# UQCC2, Ubiquinol-cytochrome-c reductase complex assembly factor 2, Macaca fascicularis

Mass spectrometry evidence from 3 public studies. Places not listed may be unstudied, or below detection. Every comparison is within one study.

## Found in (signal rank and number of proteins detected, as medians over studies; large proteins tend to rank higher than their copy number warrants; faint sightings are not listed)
* liver — no. 1900 of 4300 (1 study)
* cerebral cortex — no. 2500 of 5300 (1 study)
* spinal cord — no. 3400 of 5200 (1 study)

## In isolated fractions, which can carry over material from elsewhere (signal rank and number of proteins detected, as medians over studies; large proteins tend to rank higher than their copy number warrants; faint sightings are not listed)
* cerebral cortex, synaptosomes — no. 1400 of 7900 (1 study)